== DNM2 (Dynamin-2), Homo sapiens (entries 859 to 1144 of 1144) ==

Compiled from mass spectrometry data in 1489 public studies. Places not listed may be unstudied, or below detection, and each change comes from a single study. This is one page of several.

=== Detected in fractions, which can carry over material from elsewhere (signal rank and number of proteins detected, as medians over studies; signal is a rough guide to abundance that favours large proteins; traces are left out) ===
HEK293T cells, gel filtration complex fractions [no. 130 of 1500 (1 study)]
HT-1197 cells, amyloid fraction [no. 120 of 1500 (1 study)]
frontal cortex, extracellular matrix [no. 110 of 900 (1 study)]
MDA-MB-231 cells, sheddome supernatant [no. 170 of 2100 (1 study)]
NCI-H358 cells in decellularized lung scaffold, extracellular matrix extract (Homo sapiens with Rattus norvegicus) [no. 220 of 3000 (1 study)]
placenta, extracellular matrix [no. 140 of 1100 (1 study)]
brain white matter, myelin [no. 300 of 4600 (1 study)]
MOLM-13 cells, mitochondria [no. 210 of 2100 (1 study)]
RT4 cells, amyloid fraction [no. 160 of 1300 (1 study)]
K562 cells, extracellular vesicles [no. 190 of 1700 (2 studies, 150 to 230)]
cerebral cortex, microvessels [no. 370 of 6100 (1 study)]
PC-3 cells, membranes [no. 320 of 4600 (1 study)]
BEAS-2B cells, nucleus [no. 290 of 3600 (1 study)]
KOPN-8 cells, cell surface [no. 230 of 2100 (1 study)]
Jurkat cells, extracellular vesicles [no. 280 of 3100 (2 studies, 230 to 330)]
LAPC-4 cells, extracellular vesicles [no. 390 of 5600 (1 study)]
retina, extracellular vesicles [no. 200 of 1300 (1 study)]
KE-37 cells, centrosomes [no. 300 of 3000 (1 study)]
fibroblasts, organelles (Homo sapiens with Murine respirovirus) [no. 460 of 6700 (1 study)]
cerebellum, extracellular matrix [no. 110 of 390 (1 study)]
fibroblasts, organelles [no. 460 of 6700 (1 study)]
SK-BR-3 cells, membranes [no. 300 of 2500 (1 study)]
glioblastoma cells, mitochondria-associated membranes [no. 520 of 7500 (1 study)]
subventricular zone, extracellular matrix [no. 160 of 700 (1 study)]
HepG2 cells, mitochondria [no. 250 of 1700 (1 study)]
HBEC34-KT cells, culture medium [no. 440 of 5000 (1 study)]
engineered vascular tissue, ECM-enriched extract (guanidine) [no. 560 of 7800 (1 study)]
K562 cells, NP-40-soluble fraction [no. 480 of 5400 (1 study)]
hippocampus, extracellular matrix [no. 140 of 500 (1 study)]
substantia nigra, synaptosomes [no. 210 of 1100 (1 study)]
KBM-7 cells, chromatin [no. 370 of 3200 (1 study)]
MHCC97L cells, extracellular vesicles [no. 250 of 1500 (1 study)]
BEL-1 cells, cell surface [no. 330 of 2300 (1 study)]
KG-1a cells, SMA-resistant membranes [no. 360 of 2700 (1 study)]
cerebral cortex, insoluble fraction [no. 240 of 1200 (1 study)]
breast adipose tissue, extracellular vesicles [no. 330 of 2300 (1 study)]
PC-3 cells, extracellular vesicles [no. 450 of 3600 (1 study)]
frontal cortex, sarkosyl-insoluble fraction [no. 340 of 2100 (1 study)]
MIHA cells, extracellular vesicles [no. 320 of 1800 (1 study)]
brain microvascular endothelial cells, extracellular vesicles [no. 410 of 2900 (1 study)]
MOLM-14 cells, extracellular vesicles [no. 410 of 2800 (1 study)]
Huh7 cells, nucleus [no. 500 of 4200 (1 study)]
K562 cells, lysosomal insoluble fraction [no. 460 of 3600 (1 study)]
AMO-1 cells, cell surface [no. 390 of 2600 (3 studies, 83 to 550)]
L363 cells, cell surface [no. 420 of 3000 (1 study)]
glioma cells, extracellular vesicles [no. 250 of 980 (1 study)]
HL-60 cells, nucleus [no. 320 of 1600 (2 studies, 310 to 320)]
appendix, lysosome-enriched fraction [no. 370 of 2100 (1 study)]
PLB-985 cells, extracellular vesicles (Homo sapiens with Aspergillus fumigatus) [no. 320 of 1500 (1 study)]
HEK293T cells, lysosomes [no. 440 of 2700 (1 study)]
ARH-77 cells, cell surface [no. 420 of 2500 (1 study)]
neutrophils, cytosol [no. 330 of 1500 (1 study)]
PNT2 cells, membranes [no. 460 of 3000 (1 study)]
SHEP21N cells, membranes [no. 480 of 3200 (1 study)]
MDA-MB-231 cells, nucleus [no. 580 of 4600 (1 study)]
engineered vascular tissue, soluble extract [no. 770 of 8100 (1 study)]
MCF-7 cells, extracellular vesicles [no. 400 of 2100 (3 studies, 290 to 440)]
HCT116 cells, nucleus [no. 530 of 3500 (3 studies, 220 to 1000)]
HEK293T cells, FUS droplets [no. 430 of 2400 (1 study)]
T128 cells, cell surface [no. 480 of 2800 (1 study)]
iPSC-derived cardiac fibroblast matrix, decellularized extracellular matrix [no. 730 of 5700 (1 study)]
plasma cells, cell surface [no. 570 of 3500 (1 study)]
RPMI 8226 cells, cell surface [no. 530 of 2900 (2 studies, 110 to 950)]
NCCIT cells, membranes [no. 570 of 3400 (1 study)]
HEK293F cells, cytoplasm [no. 740 of 5700 (1 study)]
Expi293F cells, extracellular vesicles [no. 530 of 2900 (1 study)]
virions (Human betaherpesvirus 5 with Homo sapiens) [no. 520 of 2800 (1 study)]
PLB-985 cells, extracellular vesicles [no. 390 of 1500 (1 study)]
blood plasma, depleted of abundant proteins [no. 570 of 3100 (2 studies, 310 to 830)]
fibroblasts, nucleus [no. 830 of 6600 (1 study)]
COLO 205 cells, extracellular vesicles [no. 470 of 2100 (1 study)]
MHCCLM3 cells, extracellular vesicles [no. 400 of 1500 (1 study)]
bronchial epithelial cells, mucus [no. 650 of 4000 (1 study)]
MM.1S cells, cell surface [no. 560 of 2900 (1 study)]
iPSC-derived cortical neurons, insoluble fraction [no. 600 of 3200 (1 study)]
fibroblasts, nucleus (Homo sapiens with Murine respirovirus) [no. 860 of 6600 (1 study)]
HEK293T cells, SEC61b-positive ER membrane vesicles [no. 430 of 1700 (1 study)]
amniotic fluid, extracellular vesicles [no. 680 of 4100 (2 studies, 480 to 880)]
HCT116 cells, mitochondria [no. 560 of 2700 (1 study)]
nasal epithelial cells, mucus [no. 680 of 4000 (1 study)]
MDA-MB-231 cells, culture medium [no. 590 of 3000 (1 study)]
EBV B lymphoblastoid cells, cell surface [no. 580 of 2700 (1 study)]
KM12L4a cells, culture medium [no. 600 of 2700 (1 study)]
PANC-1 cells, extracellular vesicles [no. 580 of 2500 (1 study)]
trophectoderm stem cells, nanovesicles [no. 520 of 2100 (1 study)]
MDS-L cells, nucleus [no. 580 of 2400 (1 study)]
HCT116 cells, membranes [no. 730 of 3800 (1 study)]
HEK293T cells, extracellular vesicles [no. 550 of 2100 (3 studies, 440 to 570)]
MCF7 cells, membrane and organelle fraction [no. 510 of 1800 (1 study)]
HCT116 cells, cytoplasm [no. 630 of 2700 (1 study)]
fetal cortex cerebroids, soluble ECM fraction [no. 640 of 2800 (1 study)]
MDA-MB-231 cells, extracellular vesicles [no. 550 of 2000 (1 study)]
RS4;11 cells, cell surface [no. 630 of 2600 (1 study)]
MEG-01 cells, secretome [no. 600 of 2300 (1 study)]
HEK293 cells, soluble fraction [no. 810 of 4200 (1 study)]
kidney organoids, extracellular matrix [no. 750 of 3500 (1 study)]
BLaER1 cells, chromatin [no. 880 of 4800 (1 study)]
BV-173 cells, cell surface [no. 650 of 2500 (1 study)]
LNCaP cells, extracellular vesicles [no. 810 of 3800 (1 study)]
cerebral cortex, synaptoneurosomes [no. 960 of 5400 (1 study)]
white matter, extracellular vesicles [no. 780 of 3500 (1 study)]
iPSC-derived astrocytes, extracellular vesicles [no. 690 of 2700 (1 study)]
K562 cells, lysosomes [no. 820 of 3700 (1 study)]
rhabdomyosarcoma cells, membranes [no. 890 of 4500 (1 study)]
AC16 cells, extracellular vesicles [no. 610 of 2000 (1 study)]
seminal plasma, extracellular vesicles [no. 640 of 2200 (1 study)]
trophectoderm stem cells, extracellular vesicles [no. 650 of 2300 (1 study)]
HEK293F cells, microsomes [no. 820 of 3500 (1 study)]
kidney organoids, cellular fraction [no. 880 of 4100 (1 study)]
REH cells, cell surface [no. 670 of 2300 (1 study)]
neuroblastoma xenograft, plasma membrane [no. 940 of 4400 (1 study)]
pancreatic cancer cell lines, nucleus [no. 750 of 2800 (1 study)]
pancreatic cancer cell lines, cell surface [no. 850 of 3600 (1 study)]
vascular smooth muscle cells, extracellular vesicles [no. 910 of 3900 (1 study)]
H1299 cells, nuclear inclusions [no. 850 of 3300 (1 study)]
angular gyrus, Sarkosyl-soluble fraction [no. 970 of 4000 (1 study)]
naive pluripotent stem cells, chromatin [no. 1200 of 5600 (1 study)]
RPE1 cells, chromatin [no. 1100 of 4600 (1 study)]
HEK293 cells, mitochondria [no. 910 of 3400 (3 studies, 440 to 1700)]
liver, low-speed pellet [no. 950 of 3600 (1 study)]
metastatic melanoma tissue, extracellular vesicles [no. 1200 of 6000 (1 study)]
liver, microsomes [no. 990 of 3800 (1 study)]
HEK293 cells, cytosol [no. 980 of 3500 (1 study)]
Huh7 cells, cytoplasm [no. 1300 of 5700 (1 study)]
U2OS cells, mitochondrial membranes [no. 1000 of 3600 (1 study)]
HEK293T cells, microsomes [no. 1300 of 5600 (1 study)]
fibroblasts, cytosol [no. 1400 of 6100 (1 study)]
IMR-90 cells, soluble fraction [no. 1500 of 7100 (1 study)]
fibroblasts, cytosol (Homo sapiens with Murine respirovirus) [no. 1400 of 5900 (1 study)]
HEK293F cells, nucleus [no. 1300 of 5100 (1 study)]
MDA-MB-231 cells, cytosol [no. 1200 of 4200 (1 study)]
pancreatic cancer cell lines, culture medium [no. 1200 of 4100 (1 study)]
angular gyrus, sarkosyl-insoluble fraction [no. 1700 of 7500 (1 study)]
NGP cells, plasma membrane [no. 1600 of 5500 (1 study)]

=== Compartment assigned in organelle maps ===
dense cytosol [MRC-5 cells, fibroblasts]
cytosol [HFFF2 cells, SGBS preadipocytes, iNeurons]

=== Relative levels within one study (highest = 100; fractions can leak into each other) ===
kidney cancer cell lines 100, haematopoietic and lymphoid cancer cell lines 68, thyroid cancer cells 57, large intestine cancer cell lines 55, down to autonomic ganglia cancer cell lines 27
hCMEC/D3 cells plasma membrane 100, hCMEC/D3 cells crude membranes 83, HBMEC/ciB cells plasma membrane 66, HBMEC/ciB cells crude membranes 49
Kupffer cells 100, liver sinusoidal endothelial cells 69, hepatic stellate cells 45, hepatocytes 23
HT-29 cells 100, RKO cells 58, induced pluripotent stem cells 56
Caki-2 cells 100, A-498 cells 92, ECRF24 cells 65, Caki-1 cells 44, down to ACHN cells 27
KOPN-8 cells cell surface 100, BEL-1 cells cell surface 68, EBV B lymphoblastoid cells cell surface 37, RS4;11 cells cell surface 31, down to SEM cells cell surface 16
UT-7 cells 100, MV4-11 cells 44, SET-2 cells 43, MOLM-13 cells 43, down to SIG-M5 cells 17
A375 cells 100, RPMI-7951 cells 81, SK-MEL-1 cells 69, G-361 cells 44, down to SH-4 cells 41
COG-LL-355h cells 100, TALL-104 cells 84, COG-LL-394h cells 76, SEM cells 69, down to HPB-ALL cells 22
COR-L24 cells 100, KYSE-270 cells 58, SU.86.86 cells 55, TT cells 50
AsPC-1 cells 100, MIA PaCa-2 cells 61, PL45 cells 44, Hs 766T cells 30
SNU-387 cells 100, Hep3B cells 100, PH5CH hepatocytes 97, Huh7 cells 74, down to HLE cells 34
NCI-H1975 cells 100, MCF7 cells 56, K562 cells 49, LPS141 cells 48, down to SK-MEL-147 cells 29
AsPC-1 cells 100, SW1990 cells 93, HPAC cells 68, Panc 10.05 cells 64, down to PANC-1 cells 28
PH5CM-LTb1 cells 100, PH5CH-LTm cells 91, Hep3B cells 83, SNU-387 cells 83, down to HLE cells 29
GIN31 cells 100, GIN8 cells 75, GIN28 cells 48, astrocytes 34
GIN31 cells membranes 100, GIN8 cells membranes 79, GIN28 cells membranes 69, astrocytes membranes 42
OVSAHO cells 100, SK-OV-3 cells 90, KURAMOCHI cells 44, IGROV1 cells 44, down to NIH:OVCAR-3 cells 11
reticulocytes 100, bone marrow reticulocytes 88, red blood cells 49
MOLM-16 cells 100, K562 cells 22, NOMO-1 cells 17
MDA-MB-231 cells 100, BT-549 cells 51, MCF10A cells 45
fractions of HEK293T cells: whole 100, REEP5-positive ER membrane vesicles 56, microsomes 56
fractions of MDA-MB-231 cells: small extracellular vesicles 100, blebbisomes 60, motile vesicles 54, large extracellular vesicles 45

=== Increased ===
RS-35d (20 µM, 24 h) vs DMSO vehicle, in human BxPC-3 pancreatic ductal adenocarcinoma cells: 2.1x (n=3)
3D culture vs 2D culture, in human C3A hepatocellular carcinoma cells: 1.6x (n=3)
SARS-CoV-2 infection (24 h) vs mock, in human Calu-3 cells: 1.3x (n=3)
day 70 vs day 0 of differentiation, in human cerebral organoids derived from stem cells: 1.4x (n=4)
day 120 vs day 0 of differentiation, in human cerebral organoids derived from stem cells: 1.5x (n=4)
differentiated cells vs stem cells, in differentiated epithelial cells of human colon organoids grown in vitro vs stem cells of human colon organoids grown in vitro: 1.9x (n=3)
neurons vs neural progenitor cells, in cortical neurons differentiated from human induced pluripotent stem cells vs neural progenitor cells differentiated from human induced pluripotent stem cells: 2.4x (n=6)
cortical organoids (IDMA medium) vs undifferentiated iPSCs, in 10-week cortical organoids differentiated from human induced pluripotent stem cells vs human induced pluripotent stem cells (UCLiOO017-A-1 line): 2x (n=3)
60 days of differentiation vs undifferentiated stem cells, in human neocortex-derived neuroepithelial stem cell cultures: 1.5x (n=3)
Barrett's esophagus vs normal esophagus, in esophageal biopsies from humans: 1.6x (n=5)
neoplastic parenchyma vs histologically healthy acinar parenchyma, in microdissected parenchymal regions of pancreas from pancreatic ductal adenocarcinoma patients: 2x (n=9)
V8 protease (24 h) vs vehicle control, in culture medium of human HaCaT keratinocytes: quantified only in V8 protease (n=5)
IFNα2a vs untreated, in USP18 knockout, in human HAP1 cells: 3.2x (n=3)
Httex1 72Q-GFP vs GFP alone, in urea-soluble insoluble fraction of human HEK293 cells transfected with huntingtin exon 1 constructs: 3.7x (n=3)
MG132 vs DMSO in cysteine-free medium, in human HEK293T cells: 2x (n=4)
MLN4924 vs DMSO in cysteine-free medium, in human HEK293T cells: 1.6x (n=4)
day 11 vs day 7 of culture, in human hematopoietic stem cells cultured ex vivo: 1.5x (n=4)
day 20 of HC3X differentiation vs day 0 undifferentiated, in human induced pluripotent stem cells undergoing hepatogenic differentiation: 1.8x (n=4)
5 uM alpha-amanitin (24 h) vs DMSO control, in secretome (conditioned medium) of human Huh-7 cells: 1.4x (n=2)
day 2 vs day 0 of neuronal differentiation, in H9 human embryonic stem cells differentiating into induced neurons by NGN2 induction: 1.6x (n=2)
day 4 vs day 0 of neuronal differentiation, in H9 human embryonic stem cells differentiating into induced neurons by NGN2 induction: 1.8x (n=2)
day 6 vs day 0 of neuronal differentiation, in H9 human embryonic stem cells differentiating into induced neurons by NGN2 induction: 1.9x (n=2)
day 8 vs day 0 of neuronal differentiation, in H9 human embryonic stem cells differentiating into induced neurons by NGN2 induction: 2.2x (n=2); this study has 2 more such comparisons
day 40 neurons vs undifferentiated iPSCs, in human iPSC-derived NGN2-induced glial-free excitatory neurons (igNeurons) differentiated from iPSCs: 2.1x (n=3)
day 7 of neuronal induction vs undifferentiated iPSCs, in human iPSC-derived cells carrying doxycycline-inducible NGN2, cultured feeder-free: 1.7x (n=3)
day 14 of neuronal induction vs undifferentiated iPSCs, in human iPSC-derived cells carrying doxycycline-inducible NGN2, cultured feeder-free: 1.6x (n=3)
day 60 vs day 5 of maturation, wild type, in human iPSC-derived cardiomyocytes: 1.7x (n=3)
day 60 vs day 5 of maturation, cTnC D65A mutant, in human iPSC-derived cardiomyocytes: 2.4x (n=3)
iPSC-derived endothelial cells (day 21) vs undifferentiated iPSCs, in human iPSC-derived endothelial cells vs human induced pluripotent stem cells: 2.1x (n=3)
day 17 of differentiation vs day 0, in human induced pluripotent stem cells differentiated into keratinocytes in culture: 1.5x (n=5)
day 3 of neuronal differentiation vs undifferentiated iPSCs, in human KOLF2.1J iPSCs differentiated into neurons in culture: 1.8x (n=5)
day 7 of neuronal differentiation vs undifferentiated iPSCs, in human KOLF2.1J iPSCs differentiated into neurons in culture: 1.6x (n=5)
day 3 vs day 0 of doxycycline-induced NGN3 differentiation, in human NGN3-inducible iPSC-derived neurons (NGN3m line) differentiated in culture: 1.6x (n=3)
day 5 vs day 0 of doxycycline-induced NGN3 differentiation, in human NGN3-inducible iPSC-derived neurons (NGN3m line) differentiated in culture: 1.8x (n=3)
apical-out suspension culture vs Matrigel culture, both in differentiation medium for 6 days, in human jejunal enteroids derived from adult stem cells: 2x (n=4)
chronic BRAF-inhibitor resistant vs parental, both DMSO-treated, in human K029A melanoma cells: 1.5x (n=3)
polyomavirus BK nephropathy vs stable graft function control, in formalin-fixed paraffin-embedded kidney transplant biopsies from patients: quantified only in BK nephropathy (n=5, technical repeats)
10 nM R1881 vs ethanol vehicle, in human LNCaP cells grown in charcoal-stripped serum medium: 2x (n=3)
day 15 of differentiation vs day 0, wild type, in human LUHMES cells differentiated towards neurons in culture: 1.7x (n=3)
palbociclib (7 days) vs DMSO, in serum-containing medium, in human MDA-MB-231 breast cancer cells: 1.4x (n=2)
palbociclib (7 days) vs DMSO, serum-free medium for the last 24 h, in human MDA-MB-231 breast cancer cells: 1.4x (n=3)
MDA-MB-231 triple-negative breast cancer cells vs non-tumorigenic MCF-10A cells, in human MDA-MB-231 breast cancer cells vs human MCF-10A breast epithelial cells: 2.2x (n=9)
M2c (M-CSF, then IL-10) vs M1 (GM-CSF, then LPS and IFN-γ), in primary human monocyte-derived macrophages differentiated in vitro from blood CD14+ monocytes: 2.1x (n=4)
pancreatic ductal adenocarcinoma vs normal, in formalin-fixed paraffin-embedded pancreas tissue from people: 1.8x (n=9)
PC3 prostate cancer cells vs benign RWPE-1 cells, both in MEM, in human PC3 prostate cancer cells vs human RWPE-1 benign prostate epithelial cells: 1.5x (n=3)
doxycycline-induced EWSR1-FLI1 knockdown vs untreated, in human RD-ES Ewing sarcoma cells with doxycycline-inducible EWSR1-FLI1 shRNA: 1.6x (n=3)
day 8 vs day 0 of neuronal induction, 3D culture, in human ReNcell neural stem cells differentiated into neurons: 1.3x (n=2)
day 18 vs day 0 of neuronal induction, 3D culture, in human ReNcell neural stem cells differentiated into neurons: 1.3x (n=2)
periprosthetic joint infection vs non-infectious arthroplasty failure, in sonicate fluid from arthroplasty components removed at revision surgery from people: 2.1x (n=24)
MZ1-resistant vs parental, in human SUM159 breast cancer cells: 1.6x (n=4)
hypoxia vs normoxia, both at pH 7.4, in human SW1222 colorectal cancer cells: 1.7x (n=3)
hypoxia vs normoxia, both at pH 6.4, in human SW1222 colorectal cancer cells: 1.9x (n=3)
acidic pH 6.4 vs pH 7.4, both in hypoxia, in human SW1222 colorectal cancer cells: 1.5x (n=3)
TNF plus Smac mimetic plus IDN-6556 (7 h) vs untreated, in culture supernatant of human U937 cells: 2.4x (n=4)

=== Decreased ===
cisplatin-resistant vs control, in human A549 lung adenocarcinoma cells: 2.2x (n=3)
EBV infection (2 days) vs uninfected, in primary B cells isolated from human peripheral blood and cultured: 1.4x (n=3)
EBV infection (4 days) vs uninfected, in primary B cells isolated from human peripheral blood and cultured: 1.6x (n=3)
EBV infection (7 days) vs uninfected, in primary B cells isolated from human peripheral blood and cultured: 1.5x (n=3)
EBV infection (14 days) vs uninfected, in primary B cells isolated from human peripheral blood and cultured: 1.4x (n=3)
c9+FTLD-TDP vs healthy control, in brain tissue from human donors: 1.8x (n=10)
day 13 of differentiation vs day 0 iPSCs, in human Ff-I01 iPSCs differentiated into hepatocyte-like cells in 2D culture: 1.3x (n=3)
day 17 of differentiation vs day 0 iPSCs, in human Ff-I01 iPSCs differentiated into hepatocyte-like cells in 2D culture: 1.6x (n=2)
500 nM brequinar (7 days) vs DMSO, in human PaTu-8902 pancreatic cancer cells: 1.4x (n=3)
erythrocytes vs circulating reticulocytes, in human erythrocytes isolated from peripheral blood vs human circulating reticulocytes isolated from peripheral blood: 1.9x (n=4)
leiomyosarcoma vs undifferentiated pleomorphic sarcoma, in formalin-fixed paraffin-embedded soft tissue sarcoma tumours from patients: 2.2x (n=10)
synovial sarcoma vs undifferentiated pleomorphic sarcoma, in formalin-fixed paraffin-embedded soft tissue sarcoma tumours from patients: 1.8x (n=8)
primary ciliary dyskinesia vs cystic fibrosis before therapy, in sputum of adults and adolescents: 1.5x (n=29)
FB23-2 (8 µM, 24 h) vs DMSO, in patient-derived SU-DIPGXIII diffuse midline glioma cells: 2x (n=3)
oxaliplatin vs untreated, both with OGT knockdown, in human SW620 colorectal cancer cells: 1.8x (n=3)
chronic vs acute stimulation at day 8, in in vitro stimulated primary human T cells: 1.9x (n=3)

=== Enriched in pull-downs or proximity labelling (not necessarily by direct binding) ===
FLAG-AK2 pull-down vs empty vector pull-down, both SDA crosslinked in cells, in anti-FLAG pull-downs from human 293 cells transfected with FLAG-AK2 vs anti-FLAG pull-downs from human 293 cells transfected with empty vector: 2.4x (n=3)
3xFLAG-AMBRA1 pull-down vs 3xFLAG alone, both with pevonedistat, in anti-FLAG pull-downs from human BT-16 atypical teratoid rhabdoid tumor cells: 2x (n=5)
wild-type (0 h) CK1α pull-down vs CK1α knockout, in anti-CK1α immunoprecipitates from human cultured cells: 3x (n=4)
wild-type (2 h) CK1α pull-down vs CK1α knockout, in anti-CK1α immunoprecipitates from human cultured cells: 3x (n=4)
BirA*-GR pull-down vs BirA* alone, both with dexamethasone, in BioID streptavidin pull-downs of BirA*-GR from human Flp-In T-REx 293 cells vs streptavidin pull-downs of BirA* control from human Flp-In T-REx 293 cells: 3.5x (n=2)
FLAG-PYROXD1 pull-down vs parental control, without NADP+, in anti-FLAG immunoprecipitates from human HEK293 cells expressing FLAG-PYROXD1 vs anti-FLAG immunoprecipitates from human HEK293 cells (parental): 9.8x (n=3)
FLAG-PYROXD1 pull-down vs parental control, with NADP+, in anti-FLAG immunoprecipitates from human HEK293 cells expressing FLAG-PYROXD1 vs anti-FLAG immunoprecipitates from human HEK293 cells (parental): 9x (n=3)
GFP-MGF360-21R pull-down vs GFP alone, in anti-GFP pull-downs from human HEK293 cells infected with ASFV: 2.5x (n=3)
MIA40-Strep pull-down vs mock control pull-down, in Strep pull-downs from human HEK Flp-In T-REx cells expressing MIA40-Strep vs Strep pull-downs from human HEK Flp-In T-REx cells expressing no bait (mock): quantified only in MIA40-Strep (n=8)
APEX2-SEC23B vs APEX2 alone, in parental cells, in human 293T cells expressing APEX2 alone or APEX2-tagged ER exit site components: 4.9x (n=4)
Flag-p62 pull-down vs empty vector pull-down, in anti-Flag pull-downs from human HEK293T cells: 11x (n=3)
D-DAM21 pull-down vs L-DAM21 pull-down, in streptavidin pull-downs with biotinylated monobodies from human K562 cell lysate: 2.8x (n=3)
Ac4GalNAz-labelled pull-down vs vehicle (DMSO) pull-down, in streptavidin pull-downs of newly synthesized extracellular matrix proteins from human NCI-H358 lung carcinoma cell tumoroids: quantified only in tumoroid Ac4GalNAz (n=4)
HSP27 immunoprecipitation vs beads-only control, in anti-HSP27 immunoprecipitations from human PC-3 prostate cancer cells: 2.2x (n=3)

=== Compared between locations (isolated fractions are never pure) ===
primary adipocytes vs stromal vascular fraction, in Homo sapiens: 1.5x lower (n=7)
immune-enriched vs tumor-enriched cellular neighborhood, in archival FFPE triple-negative breast cancer tissue, laser-microdissected cellular neighborhoods: 2.1x higher (n=4)
nucleus vs cytosol, resting cells, in Homo sapiens CD4+ T cells: 9.4x lower (n=3)
membrane/organelle fraction vs cytosol, resting cells, in Homo sapiens CD4+ T cells: 6.3x lower (n=3)
nucleus vs cytoplasm in mock-infected cells, in Homo sapiens cultured cells: 2.5x lower (n=4)
exomeres vs extracellular vesicle pellet, 2D culture, in conditioned medium of human DiFi colorectal cancer cells: 4.2x lower (n=3)
supermeres vs extracellular vesicle pellet, 2D culture, in conditioned medium of human DiFi colorectal cancer cells: 8.7x lower (n=3)
exomeres vs extracellular vesicle pellet, 3D culture, in conditioned medium of human DiFi colorectal cancer cells: 6.9x lower (n=3)
supermeres vs extracellular vesicle pellet, 3D culture, in conditioned medium of human DiFi colorectal cancer cells: quantified only in EV pellet 3D (n=3)
fibroblasts vs iPSCs, in Homo sapiens: 1.4x higher (n=3)
nuclear vs cytoplasmic fraction, mock-infected, in Homo sapiens foreskin fibroblasts: 1.8x lower (n=3)
HBMEC/ciB vs hCMEC/D3 plasma membrane, in Homo sapiens plasma membrane: 1.5x lower (n=3)
nuclear fraction vs cytoplasmic fraction, in Homo sapiens HEK293F cells: 1.7x lower (n=4)
microsomes vs cell lysate, in human HEK293T cells expressing cleavable epitope-tagged REEP5: 1.8x lower (n=3)
HepG2 cells vs PH5CH hepatocytes, in Homo sapiens: 1.9x lower (n=3)
HLE cells vs PH5CH hepatocytes, in Homo sapiens: 2.7x lower (n=3)
HT-29 cells vs iPSCs, in Homo sapiens: 1.7x higher (n=3)
HUVECs vs iPSCs, in Homo sapiens: 1.8x higher (n=3)
100,000 g pellet vs 10,000 g pellet, in extracellular vesicles from conditioned medium of human Jurkat cells: 1.9x higher (n=3)
KURAMOCHI vs OVSAHO cells, in Homo sapiens: 2.2x lower (n=6)
KURAMOCHI vs NIHOVCAR3 cells, in Homo sapiens: 3.8x higher (n=6)
liver sinusoidal endothelial cells vs hepatocytes, in Homo sapiens: 3x higher (n=3)
low-density vs normal-density neutrophils, both from G-CSF-treated donors, in Homo sapiens: 1.7x lower (n=6)
MCF-7 vs HEK293 cells, in Homo sapiens: 1.6x higher (n=3)
MoVes vs small EVs, in extracellular vesicles from human MDA-MB-231 breast cancer cells: 1.8x lower (n=3)
PC3 vs 22RV1 cells, both vehicle controls in full medium, in Homo sapiens: 2.8x higher (n=2)
SCC-25 cells vs HSC-6 cells, in Homo sapiens: 1.8x higher (n=3)
small extracellular vesicles vs cell lysate, in human SW480 colorectal cancer cells: 6x higher (n=3)
large extracellular vesicles vs cell lysate, in human SW480 colorectal cancer cells: 6.1x higher (n=3)
small membrane-bound remnants vs cell lysate, in human SW480 colorectal cancer cells: 5.6x higher (n=3)
small extracellular vesicles vs cell lysate, in human SW620 colorectal cancer cells: 9x higher (n=3)
large extracellular vesicles vs cell lysate, in human SW620 colorectal cancer cells: 8.8x higher (n=3)
small membrane-bound remnants vs cell lysate, in human SW620 colorectal cancer cells: 5.4x higher (n=3)
type 2 vs type 1 fibres, before training, in Homo sapiens: 4.1x lower (n=5)
whole adipose tissue vs stromal vascular fraction, in Homo sapiens: 1.6x lower (n=7)

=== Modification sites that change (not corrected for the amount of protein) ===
K535 acetylation (P50570): MS-275 (3 µM, 6 h) vs untreated, in human HAP1 cells: 1.3x higher (n=3)
K535 acetylation (P50570): MS-275 (3 µM, 24 h) vs untreated, in human HAP1 cells: 1.3x higher (n=3)
K535 acetylation (P50570): HDAC3 knockout with catalytically inactive HDAC3 vs wild type, in human HAP1 cells: 1.3x higher (n=3)
S302 phosphorylation (P50570): 10% serum (10 min) vs untreated, in human BT-474 cells: 19x lower (n=4)
S644 phosphorylation (P50570): okadaic acid vs untreated, in human retinal pigment epithelial cells: 3.7x higher (n=3)
S764 phosphorylation (P50570): 10% serum (10 min) vs untreated, in human HaCaT cells: 1.5x lower (n=4)
Y597 tyrosine phosphorylation (P50570): CSK inhibitor (15 min) vs DMSO, in human TMD8 B-cell lymphoma cells: 7.6x higher (n=3)
Y597 tyrosine phosphorylation (P50570): CSK inhibitor (120 min) vs DMSO, in human TMD8 B-cell lymphoma cells: 2.8x higher (n=3)